**CASK (Calcium/calmodulin dependent serine protein kinase) in Canis lupus**

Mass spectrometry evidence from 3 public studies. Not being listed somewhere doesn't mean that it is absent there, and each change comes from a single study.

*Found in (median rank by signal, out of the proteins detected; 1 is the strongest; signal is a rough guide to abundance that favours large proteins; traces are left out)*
- endothelial colony-forming cells: rank 2000 of 7200 (1 study)
- mammary tumor: rank 1200 of 2000 (1 study)

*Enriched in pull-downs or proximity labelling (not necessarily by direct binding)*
- claudin 24 pull-down vs GFP alone [anti-GFP pull-downs from MDCK-C7 cells expressing tagged human claudins or GFP]: quantified only in Claudin 24 (n=4)